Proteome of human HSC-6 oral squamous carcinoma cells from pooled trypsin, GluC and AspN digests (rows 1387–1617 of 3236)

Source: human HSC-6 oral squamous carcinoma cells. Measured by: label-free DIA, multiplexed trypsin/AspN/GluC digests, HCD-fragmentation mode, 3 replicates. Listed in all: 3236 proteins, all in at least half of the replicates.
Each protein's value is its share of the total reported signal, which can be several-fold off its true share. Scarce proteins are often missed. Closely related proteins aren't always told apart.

1387. ADP-ribosylation factor-like protein 1 (ARL1) [79 ppm]
1388. Aladin (AAAS) [79 ppm]
1389. Acyl-coenzyme A diphosphatase NUDT19 (NUDT19) [79 ppm]
1390. Cyclin-K (CCNK) [79 ppm]
1391. PHD finger protein 14 (PHF14) [79 ppm]
1392. Golgi reassembly-stacking protein 2 (GORASP2) [79 ppm]
1393. Eukaryotic translation initiation factor 4H (EIF4H) [79 ppm]
1394. Endoplasmic reticulum membrane protein complex subunit 7 (EMC7) [79 ppm]
1395. High affinity cationic amino acid transporter 1 (SLC7A1) [79 ppm]
1396. Protein S100-A13 (S100A13) [79 ppm]
1397. F-box only protein 2 (FBXO2) [79 ppm]
1398. Protein Dr1 (DR1) [79 ppm]
1399. Eukaryotic translation initiation factor 4E (EIF4E) [79 ppm]
1400. 14-3-3 protein gamma (YWHAG) [79 ppm]
1401. Mitochondrial import inner membrane translocase subunit Tim8 B (TIMM8B) [79 ppm]
1402. Double-stranded RNA-binding protein Staufen homolog 1 (STAU1) [78 ppm]
1403. MICOS complex subunit MIC19 (CHCHD3) [78 ppm]
1404. Transcription and mRNA export factor ENY2 (ENY2) [78 ppm]
1405. CCHC-type zinc finger nucleic acid binding protein (CNBP) [78 ppm]
1406. Protein LYRIC (MTDH) [78 ppm]
1407. Small ribosomal subunit protein mS27 (MRPS27) [78 ppm]
1408. RNA 3'-terminal phosphate cyclase-like protein (RCL1) [78 ppm]
1409. Pleckstrin homology-like domain family A member 1 (PHLDA1) [78 ppm]
1410. Protein Niban 2 (NIBAN2) [78 ppm]
1411. Annexin A8 (ANXA8) [78 ppm]
1412. tRNA (uracil-5-)-methyltransferase homolog A (TRMT2A) [77 ppm]
1413. Structural maintenance of chromosomes protein 2 (SMC2) [77 ppm]
1414. Glutamine amidotransferase-like class 1 domain-containing protein 3, mitochondrial (GATD3) [77 ppm]
1415. CD2 antigen cytoplasmic tail-binding protein 2 (CD2BP2) [77 ppm]
1416. Lysine-specific histone demethylase 1A (KDM1A) [77 ppm]
1417. WD repeat-containing protein 5 (WDR5) [77 ppm]
1418. Beta-hexosaminidase subunit alpha (HEXA) [77 ppm]
1419. Coatomer subunit delta (ARCN1) [77 ppm]
1420. Bifunctional phosphoribosylaminoimidazole carboxylase/phosphoribosylaminoimidazole succinocarboxamide synthetase (PAICS) [76 ppm]
1421. Small subunit processome component 20 homolog (UTP20) [76 ppm]
1422. Tetratricopeptide repeat protein 1 (TTC1) [76 ppm]
1423. Nuclear pore glycoprotein p62 (NUP62) [76 ppm]
1424. Syndecan-4 (SDC4) [76 ppm]
1425. Plasma membrane calcium-transporting ATPase 1 (ATP2B1) [76 ppm]
1426. Transcription factor SOX-15 (SOX15) [75 ppm]
1427. LINE-1 retrotransposable element ORF1 protein (L1RE1) [75 ppm]
1428. Dynactin subunit 2 (DCTN2) [75 ppm]
1429. Nucleoporin NUP35 (NUP35) [75 ppm]
1430. Heterogeneous nuclear ribonucleoprotein U-like protein 1 (HNRNPUL1) [75 ppm]
1431. PHD finger protein 6 (PHF6) [75 ppm]
1432. Putative lipid scramblase CLPTM1 (CLPTM1) [75 ppm]
1433. ATP-dependent RNA helicase DDX24 (DDX24) [75 ppm]
1434. U3 small nucleolar RNA-associated protein 4 homolog (UTP4) [75 ppm]
1435. F-box-like/WD repeat-containing protein TBL1XR1 (TBL1XR1) [75 ppm]
1436. Monocarboxylate transporter 1 (SLC16A1) [75 ppm]
1437. Programmed cell death protein 5 (PDCD5) [74 ppm]
1438. Aldo-keto reductase family 1 member A1 (AKR1A1) [74 ppm]
1439. WD repeat-containing protein 74 (WDR74) [74 ppm]
1440. U6 snRNA-associated Sm-like protein LSm6 (LSM6) [74 ppm]
1441. Large ribosomal subunit protein uL24m (MRPL24) [74 ppm]
1442. Transmembrane protein 256 (TMEM256) [74 ppm]
1443. Lysine-specific demethylase 2A (KDM2A) [74 ppm]
1444. HLA class I histocompatibility antigen, A alpha chain (HLA-A) [73 ppm]
1445. Golgin subfamily A member 2 (GOLGA2) [73 ppm]
1446. Ubiquitin-like FUBI-ribosomal protein eS30 fusion protein (FAU) [73 ppm]
1447. Eukaryotic translation initiation factor 5 (EIF5) [73 ppm]
1448. Hypoxanthine-guanine phosphoribosyltransferase (HPRT1) [73 ppm]
1449. Inactive C-alpha-formylglycine-generating enzyme 2 (SUMF2) [73 ppm]
1450. Thioredoxin domain-containing protein 17 (TXNDC17) [73 ppm]
1451. Proline-, glutamic acid- and leucine-rich protein 1 (PELP1) [73 ppm]
1452. Rho-related GTP-binding protein RhoC (RHOC) [73 ppm]
1453. Cytosolic iron-sulfur assembly component 2B (CIAO2B) [72 ppm]
1454. Large ribosomal subunit protein bL28m (MRPL28) [72 ppm]
1455. NADH dehydrogenase [ubiquinone] 1 beta subcomplex subunit 7 (NDUFB7) [72 ppm]
1456. Protein diaphanous homolog 1 (DIAPH1) [72 ppm]
1457. Extended synaptotagmin-2 (ESYT2) [72 ppm]
1458. Very long chain fatty acid elongase 5 (ELOVL5) [72 ppm]
1459. RNA-binding protein 4B (RBM4B) [72 ppm]
1460. ATP-dependent RNA helicase DHX30 (DHX30) [72 ppm]
1461. Misshapen-like kinase 1 (MINK1) [72 ppm]
1462. Myristoylated alanine-rich C-kinase substrate (MARCKS) [72 ppm]
1463. Carnitine O-palmitoyltransferase 2, mitochondrial (CPT2) [72 ppm]
1464. Syntaxin-12 (STX12) [72 ppm]
1465. Presequence protease, mitochondrial (PITRM1) [71 ppm]
1466. Eukaryotic peptide chain release factor GTP-binding subunit ERF3A (GSPT1) [71 ppm]
1467. Chromobox protein homolog 1 (CBX1) [71 ppm]
1468. Eukaryotic translation initiation factor 1A, X-chromosomal (EIF1AX) [71 ppm]
1469. Reticulocalbin-2 (RCN2) [71 ppm]
1470. Copper transport protein ATOX1 (ATOX1) [71 ppm]
1471. Calponin-2 (CNN2) [71 ppm]
1472. Scavenger receptor class B member 1 (SCARB1) [71 ppm]
1473. Nuclear pore complex protein Nup85 (NUP85) [71 ppm]
1474. Tight junction protein 1 (TJP1) [71 ppm]
1475. U3 small nucleolar RNA-associated protein 15 homolog (UTP15) [71 ppm]
1476. WD repeat-containing protein 82 (WDR82) [70 ppm]
1477. Nucleosome assembly protein 1-like 4 (NAP1L4) [70 ppm]
1478. Large ribosomal subunit protein uL1m (MRPL1) [70 ppm]
1479. Platelet-activating factor acetylhydrolase IB subunit alpha2 (PAFAH1B2) [70 ppm]
1480. Low-density lipoprotein receptor (LDLR) [70 ppm]
1481. Mediator of RNA polymerase II transcription subunit 1 (MED1) [70 ppm]
1482. Plexin-B2 (PLXNB2) [70 ppm]
1483. Protein phosphatase 1 regulatory subunit 7 (PPP1R7) [70 ppm]
1484. DNA-directed RNA polymerase II subunit RPB9 (POLR2I) [70 ppm]
1485. Carbonyl reductase [NADPH] 1 (CBR1) [70 ppm]
1486. Cold shock domain-containing protein E1 (CSDE1) [70 ppm]
1487. Kinesin-like protein KIF23 (KIF23) [69 ppm]
1488. RNA-binding protein 42 (RBM42) [69 ppm]
1489. DNA topoisomerase 2-beta (TOP2B) [69 ppm]
1490. Splicing regulatory glutamine/lysine-rich protein 1 (SREK1) [69 ppm]
1491. AP-2 complex subunit beta (AP2B1) [69 ppm]
1492. Periphilin-1 (PPHLN1) [69 ppm]
1493. THO complex subunit 6 (THOC6) [69 ppm]
1494. UPF0598 protein C8orf82 (C8orf82) [68 ppm]
1495. Multifunctional procollagen lysine hydroxylase and glycosyltransferase LH3 (PLOD3) [68 ppm]
1496. COP9 signalosome complex subunit 3 (COPS3) [68 ppm]
1497. Large ribosomal subunit protein uL13m (MRPL13) [68 ppm]
1498. Protein ERGIC-53 (LMAN1) [68 ppm]
1499. Large ribosomal subunit protein bL9m (MRPL9) [68 ppm]
1500. Large ribosomal subunit protein uL16m (MRPL16) [68 ppm]
1501. Prefoldin subunit 2 (PFDN2) [68 ppm]
1502. Serine/threonine-protein phosphatase 1 regulatory subunit 10 (PPP1R10) [68 ppm]
1503. Constitutive coactivator of PPAR-gamma-like protein 1 (FAM120A) [68 ppm]
1504. Mitochondrial fission 1 protein (FIS1) [68 ppm]
1505. ER membrane protein complex subunit 2 (EMC2) [67 ppm]
1506. Rab GDP dissociation inhibitor beta (GDI2) [67 ppm]
1507. Ragulator complex protein LAMTOR1 (LAMTOR1) [67 ppm]
1508. Protein FAM136A (FAM136A) [67 ppm]
1509. LEM domain-containing protein 2 (LEMD2) [67 ppm]
1510. Methyl-CpG-binding domain protein 3 (MBD3) [67 ppm]
1511. ADP-ribosylation factor-like protein 8B (ARL8B) [67 ppm]
1512. Dynamin-1-like protein (DNM1L) [67 ppm]
1513. Sentrin-specific protease 3 (SENP3) [67 ppm]
1514. Drebrin (DBN1) [67 ppm]
1515. High mobility group protein 20A (HMG20A) [67 ppm]
1516. DNA-directed RNA polymerase II subunit RPB1 (POLR2A) [67 ppm]
1517. Exosome complex component 10 (EXOSC10) [67 ppm]
1518. Syndecan-1 (SDC1) [67 ppm]
1519. Nuclear pore complex protein Nup107 (NUP107) [66 ppm]
1520. Growth hormone-inducible transmembrane protein (GHITM) [66 ppm]
1521. Oxysterol-binding protein-related protein 8 (OSBPL8) [66 ppm]
1522. Large ribosomal subunit protein uL29m (MRPL47) [66 ppm]
1523. ER membrane protein complex subunit 4 (EMC4) [66 ppm]
1524. GTPase Era, mitochondrial (ERAL1) [66 ppm]
1525. Transmembrane protein 205 (TMEM205) [66 ppm]
1526. Calcium homeostasis endoplasmic reticulum protein (CHERP) [66 ppm]
1527. Programmed cell death protein 2-like (PDCD2L) [66 ppm]
1528. A-kinase anchor protein 8-like (AKAP8L) [66 ppm]
1529. Chromatin accessibility complex protein 1 (CHRAC1) [66 ppm]
1530. RNA-binding protein 28 (RBM28) [66 ppm]
1531. NF-kappa-B-repressing factor (NKRF) [66 ppm]
1532. Large ribosomal subunit protein mL50 (MRPL50) [66 ppm]
1533. DNA-directed RNA polymerases I and III subunit RPAC1 (POLR1C) [66 ppm]
1534. Complex I assembly factor ACAD9, mitochondrial (ACAD9) [65 ppm]
1535. Nucleolar protein 9 (NOP9) [65 ppm]
1536. Cyclin-dependent kinase 11B (CDK11B) [65 ppm]
1537. Replication factor C subunit 2 (RFC2) [65 ppm]
1538. Stearoyl-CoA desaturase (SCD) [65 ppm]
1539. Protein BUD31 homolog (BUD31) [65 ppm]
1540. Tetraspanin-6 (TSPAN6) [65 ppm]
1541. Basal cell adhesion molecule (BCAM) [64 ppm]
1542. Large ribosomal subunit protein mL65 (MRPS30) [64 ppm]
1543. AF4/FMR2 family member 4 (AFF4) [64 ppm]
1544. Guanine nucleotide-binding protein G(I)/G(S)/G(O) subunit gamma-10 (GNG10) [64 ppm]
1545. Mitochondrial inner membrane m-AAA protease component AFG3L2 (AFG3L2) [64 ppm]
1546. Replication factor C subunit 1 (RFC1) [64 ppm]
1547. Proteasome activator complex subunit 2 (PSME2) [64 ppm]
1548. Prefoldin subunit 6 (PFDN6) [64 ppm]
1549. Phosphoserine aminotransferase (PSAT1) [64 ppm]
1550. Outer mitochondrial transmembrane helix translocase (ATAD1) [63 ppm]
1551. Small ribosomal subunit protein bS16m (MRPS16) [63 ppm]
1552. FAST kinase domain-containing protein 4 (TBRG4) [63 ppm]
1553. Vacuolar protein sorting-associated protein 29 (VPS29) [63 ppm]
1554. Eukaryotic translation initiation factor 3 subunit M (EIF3M) [63 ppm]
1555. Nucleolar complex protein 4 homolog (NOC4L) [63 ppm]
1556. ADP/ATP translocase 1 (SLC25A4) [63 ppm]
1557. Methylmalonyl-CoA mutase, mitochondrial (MMUT) [63 ppm]
1558. 26S proteasome non-ATPase regulatory subunit 3 (PSMD3) [63 ppm]
1559. Mitochondrial glutamate carrier 1 (SLC25A22) [63 ppm]
1560. TP53-binding protein 1 (TP53BP1) [63 ppm]
1561. Transducin beta-like protein 3 (TBL3) [63 ppm]
1562. Bystin (BYSL) [63 ppm]
1563. RRP15-like protein (RRP15) [63 ppm]
1564. Epiplakin (EPPK1) [63 ppm]
1565. Integrin alpha-2 (ITGA2) [63 ppm]
1566. Mitochondrial disaggregase (CLPB) [63 ppm]
1567. Zinc finger protein-like 1 (ZFPL1) [63 ppm]
1568. CTP synthase 1 (CTPS1) [63 ppm]
1569. Probable ATP-dependent RNA helicase DDX52 (DDX52) [62 ppm]
1570. Prefoldin subunit 1 (PFDN1) [62 ppm]
1571. Flotillin-2 (FLOT2) [62 ppm]
1572. Large ribosomal subunit protein bL32m (MRPL32) [62 ppm]
1573. Transcriptional repressor p66-beta (GATAD2B) [62 ppm]
1574. Cytochrome c oxidase assembly protein COX20, mitochondrial (COX20) [62 ppm]
1575. Mitochondrial dicarboxylate carrier (SLC25A10) [62 ppm]
1576. Podocalyxin (PODXL) [62 ppm]
1577. Transcription elongation factor SPT6 (SUPT6H) [62 ppm]
1578. PDZ and LIM domain protein 1 (PDLIM1) [62 ppm]
1579. Nuclear transport factor 2 (NUTF2) [62 ppm]
1580. Armadillo repeat-containing protein 1 (ARMC1) [62 ppm]
1581. AP-1 complex subunit beta-1 (AP1B1) [62 ppm]
1582. Cytochrome c oxidase assembly factor 6 homolog (COA6) [62 ppm]
1583. Small ribosomal subunit protein bS21m (MRPS21) [61 ppm]
1584. Oxygen-dependent coproporphyrinogen-III oxidase, mitochondrial (CPOX) [61 ppm]
1585. Cyclic AMP-responsive element-binding protein 1 (CREB1) [61 ppm]
1586. Protein SDA1 homolog (SDAD1) [61 ppm]
1587. E3 ubiquitin-protein ligase UBR5 (UBR5) [61 ppm]
1588. Ferritin heavy chain (FTH1) [61 ppm]
1589. NADH dehydrogenase [ubiquinone] 1 alpha subcomplex subunit 6 (NDUFA6) [61 ppm]
1590. WD repeat-containing protein 46 (WDR46) [61 ppm]
1591. Ubiquitin carboxyl-terminal hydrolase isozyme L5 (UCHL5) [61 ppm]
1592. Electrogenic aspartate/glutamate antiporter SLC25A13, mitochondrial (SLC25A13) [61 ppm]
1593. Cleavage and polyadenylation specificity factor subunit 1 (CPSF1) [61 ppm]
1594. Survival of motor neuron-related-splicing factor 30 (SMNDC1) [60 ppm]
1595. Nectin-1 (NECTIN1) [60 ppm]
1596. Multiple coagulation factor deficiency protein 2 (MCFD2) [60 ppm]
1597. DNA-directed RNA polymerase II subunit RPB3 (POLR2C) [60 ppm]
1598. Protein flightless-1 homolog (FLII) [60 ppm]
1599. Tyrosine--tRNA ligase, mitochondrial (YARS2) [60 ppm]
1600. Regulator of microtubule dynamics protein 1 (RMDN1) [60 ppm]
1601. Protein AHNAK2 (AHNAK2) [60 ppm]
1602. Ras GTPase-activating protein-binding protein 2 (G3BP2) [60 ppm]
1603. Vesicle-associated membrane protein 8 (VAMP8) [60 ppm]
1604. Histone acetyltransferase p300 (EP300/CREBBP) [60 ppm]
1605. 4-aminobutyrate aminotransferase, mitochondrial (ABAT) [60 ppm]
1606. Flavin reductase (NADPH) (BLVRB) [60 ppm]
1607. Protein RRP5 homolog (PDCD11) [60 ppm]
1608. L-xylulose reductase (DCXR) [60 ppm]
1609. Dolichyl-phosphate beta-glucosyltransferase (ALG5) [60 ppm]
1610. Nuclear pore complex protein Nup160 (NUP160) [60 ppm]
1611. Guanine nucleotide-binding protein G(q) subunit alpha (GNAQ) [59 ppm]
1612. Large ribosomal subunit protein uL22m (MRPL22) [59 ppm]
1613. Serine/arginine-rich splicing factor 5 (SRSF5) [59 ppm]
1614. Lymphoid-specific helicase (HELLS) [59 ppm]
1615. cAMP-dependent protein kinase type II-alpha regulatory subunit (PRKAR2A) [59 ppm]
1616. Protein FAM162A (FAM162A) [59 ppm]
1617. 14-3-3 protein eta (YWHAH) [59 ppm]